**BT_0532 – Anthranilate synthase component I, Bacteroides thetaiotaomicron [Q8AAD3]**

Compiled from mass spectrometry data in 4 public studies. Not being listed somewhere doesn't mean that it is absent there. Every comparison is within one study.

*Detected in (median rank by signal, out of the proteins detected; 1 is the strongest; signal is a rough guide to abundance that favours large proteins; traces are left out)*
cultured cells	no. 440 of 1900 (3 studies, 400 to 1000)
cultured cells (Bacteroides thetaiotaomicron with Agathobacter rectalis)	no. 1100 of 2000 (1 study)

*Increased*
BT1221 (G6PDH) deletion vs wild type — whole cells of Bacteroides thetaiotaomicron VPI-5482 — 2-fold (n=6)

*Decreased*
mucin vs glucose as sole carbon source — Bacteroides thetaiotaomicron VPI-5482 cultures in minimal medium — 2.1-fold (n=3)
ppGpp0 in rokA deletion vs rokA deletion alone — whole cells of Bacteroides thetaiotaomicron VPI-5482 — 2.5-fold (n=5)
rokA deletion in ppGpp0 background vs ppGpp0 alone — whole cells of Bacteroides thetaiotaomicron VPI-5482 — 2.5-fold (n=6)